# ehaR 4Fe-4S ferredoxin-type domain-containing protein, Methanococcus maripaludis

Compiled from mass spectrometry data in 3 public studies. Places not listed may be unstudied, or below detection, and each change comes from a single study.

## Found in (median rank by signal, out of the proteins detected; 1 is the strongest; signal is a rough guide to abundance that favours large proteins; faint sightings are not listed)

* cultured cells  no. 370 of 730 (3 studies, 330 to 680)
* cultured cells (Methanococcus maripaludis with Desulfovibrio vulgaris)  no. 1900 of 3000 (1 study)

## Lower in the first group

* syntrophic coculture of Methanococcus maripaludis and Desulfovibrio vulgaris | HR2 coculture sample 300 vs ancestral coculture | 2.4× (n=5)
* syntrophic coculture of Methanococcus maripaludis and Desulfovibrio vulgaris | HR2 coculture sample 1000 vs ancestral coculture | 3.3× (n=5)